**Polar metabolites in Epstein–Barr virus-immortalized human lymphoblastoid cells from a control donor**

Lymphoblastoid cell lines are B cells from blood that have been made to grow indefinitely by infection with Epstein–Barr virus. This line comes from an unaffected control donor and was grown in RPMI medium with fetal bovine serum. The cells were compared with lines from people with adenylosuccinate lyase (ADSL) deficiency, a rare inherited disorder of purine synthesis. ADSL performs two steps that remove fumarate, one in building inosine monophosphate and one in turning it into AMP, so its substrates, including adenylosuccinate, build up when the enzyme is defective. The usual account attributes the disease to this buildup of toxic substrates, but the study reports that it is also associated with mitochondrial dysfunction.

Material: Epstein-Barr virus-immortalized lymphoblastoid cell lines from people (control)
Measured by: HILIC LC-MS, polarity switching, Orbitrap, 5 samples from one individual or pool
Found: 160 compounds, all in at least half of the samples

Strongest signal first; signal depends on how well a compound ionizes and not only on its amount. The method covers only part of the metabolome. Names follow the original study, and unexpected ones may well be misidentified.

| Rank | Compound |
| --- | --- |
| 1 | Proline |
| 2 | Phosphocholine |
| 3 | Glutamine |
| 4 | Creatine |
| 5 | Glutamic acid |
| 6 | Betaine |
| 7 | Pyroglutamic acid |
| 8 | Choline |
| 9 | Carnitine |
| 10 | Hydroxyproline |
| 11 | Arginine |
| 12 | Lactic acid |
| 13 | Malic acid |
| 14 | CAR 2:0 |
| 15 | Glutathione |
| 16 | Glycerophosphocholine |
| 17 | Aspartic acid |
| 18 | Isoleucine |
| 19 | Taurine |
| 20 | Leucine |
| 21 | Citric acid |
| 22 | Histidine |
| 23 | Creatinine |
| 24 | Acetylcholine |
| 25 | Inositol |
| 26 | Pantothenic acid |
| 27 | Phenylalanine |
| 28 | N-Acetylserine |
| 29 | CAR 3:0 |
| 30 | Asparagine |
| 31 | Threonine |
| 32 | Methionine |
| 33 | Gluconic acid |
| 34 | Valine |
| 35 | Alanine |
| 36 | Aminobutyric acid |
| 37 | ATP |
| 38 | CAR 4:0 |
| 39 | ADP |
| 40 | UDP-N-acetylglucosamine |
| 41 | Tyrosine |
| 42 | AMP |
| 43 | Adenosine |
| 44 | 2-Oxoglutaric acid |
| 45 | 4-Guanidinobutanoic acid |
| 46 | N-Acetylaspartic acid |
| 47 | NAD+ |
| 48 | S-Adenosylmethionine |
| 49 | UDP-hexose |
| 50 | UDP-glucose |
| 51 | Fumaric acid |
| 52 | cis-Aconitic acid |
| 53 | Hypoxanthine |
| 54 | 2-Hydroxyglutaric acid |
| 55 | Carnitinamide |
| 56 | Succinic acid |
| 57 | Hydroxyphenyllactic acid |
| 58 | Phosphoethanolamine |
| 59 | CAR 5:0 |
| 60 | beta-Alanine |
| 61 | UDP |
| 62 | Dimethylarginine |
| 63 | N-Acetylglutamic acid |
| 64 | Xanthine |
| 65 | Serine |
| 66 | Orotidine |
| 67 | UTP |
| 68 | Guanidoacetic acid |
| 69 | N-Acetylornithine |
| 70 | Propionylcholine |
| 71 | Pyruvic acid |
| 72 | 2-Phosphoglyceric acid or 3-Phosphoglyceric acid |
| 73 | Tryptophan |
| 74 | Glyceraldehyde 3-phosphate |
| 75 | Glycerophosphoethanolamine |
| 76 | Ornithine |
| 77 | Phosphocreatine |
| 78 | N-Acetylhistidine |
| 79 | Methionine sulfoxide |
| 80 | Glycine |
| 81 | Lysine |
| 82 | Quinolinic acid |
| 83 | Trimethyllysine |
| 84 | Uric acid |
| 85 | Citrulline |
| 86 | Inosine |
| 87 | Thiamine |
| 88 | UMP |
| 89 | IMP |
| 90 | Deoxycytidine |
| 91 | Hypotaurine |
| 92 | Cysteinylglycine |
| 93 | Cyclic ADP-ribose |
| 94 | CDP-choline |
| 95 | CDP |
| 96 | N-Acetylhexosamine phosphate |
| 97 | Glycerophosphoinositol |
| 98 | GDP |
| 99 | Fructose 1,6-bisphosphate |
| 100 | Fructose 6-phosphate |
| 101 | Glutamylproline |
| 102 | CDP-ethanolamine |
| 103 | CTP |
| 104 | Uridine |
| 105 | Cytidine |
| 106 | S-Adenosylhomocysteine |
| 107 | Glucuronic acid |
| 108 | GMP |
| 109 | Glucose 6-phosphate |
| 110 | Glycerol 3-phosphate |
| 111 | Carnosine |
| 112 | Homoarginine |
| 113 | GTP |
| 114 | Phosphoenolpyruvic acid |
| 115 | N-Acetylneuraminic acid |
| 116 | Dihydroxyacetone phosphate |
| 117 | beta-Citrylglutamic acid |
| 118 | CMP |
| 119 | Argininosuccinic acid |
| 120 | Hydroxytrimethyllysine |
| 121 | Glutathione disulfide |
| 122 | Sedoheptulose 7-phosphate |
| 123 | Guanosine |
| 124 | Nicotinamide riboside |
| 125 | CMP-N-acetylneuraminic acid |
| 126 | Sarcosine |
| 127 | 2-Aminoadipic acid |
| 128 | Dimethyllysine |
| 129 | Dihydroorotic acid |
| 130 | Orotic acid |
| 131 | Ophthalmic acid |
| 132 | Guanine |
| 133 | N-Acetylarginine |
| 134 | Kynurenine |
| 135 | NADH |
| 136 | NADPH |
| 137 | S-Lactoylglutathione |
| 138 | Glycylglycine |
| 139 | NADP+ |
| 140 | ADP-ribose |
| 141 | Acetyl-CoA |
| 142 | N-Carbamoylaspartic acid |
| 143 | GDP-glucose |
| 144 | FAD |
| 145 | N-Carbamoylglutamic acid |
| 146 | dTTP |
| 147 | gamma-Glutamylcysteine |
| 148 | Aspartylglucosamine |
| 149 | Cystine |
| 150 | Deoxyribose 5-phosphate |
| 151 | Cystathionine |
| 152 | Succinylcarnitine |
| 153 | Hydantoin-5-propionic acid |
| 154 | S-(2-Succinyl)cysteine |
| 155 | Glycerophosphoserine |
| 156 | N-Acetylaspartylglutamic acid |
| 157 | Succinylglutathione or S-(2-Succinyl)glutathione |
| 158 | cAMP |
| 159 | Cysteic acid |
| 160 | Adenylosuccinic acid |

Proline, phosphocholine and glutamine give the strongest signals, followed by creatine, glutamate, betaine, pyroglutamate and choline. Proline and hydroxyproline are both components of RPMI medium, which may help explain their high signals. Adenylosuccinate, the ADSL substrate that accumulates in the disease, gives one of the weakest signals in these control cells. The five replicates are repeats from a single donor's cell line, not independent individuals.